**PRG4 SMB domain-containing protein, Equus caballus [F6VTD3]**

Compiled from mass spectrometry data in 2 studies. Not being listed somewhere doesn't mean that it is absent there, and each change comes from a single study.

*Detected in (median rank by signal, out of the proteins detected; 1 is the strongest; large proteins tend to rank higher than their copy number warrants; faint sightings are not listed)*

• articular cartilage  rank 62 of 3000 (1 study)
• deep digital flexor tendon  rank 780 of 3900 (1 study)
• common digital extensor tendon  rank 1100 of 3800 (1 study)
• superficial digital flexor tendon  rank 1600 of 4600 (1 study)

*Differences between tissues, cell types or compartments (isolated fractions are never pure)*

• Equus caballus; superficial digital flexor tendon vs common digital extensor tendon: 1.6× lower (n=19)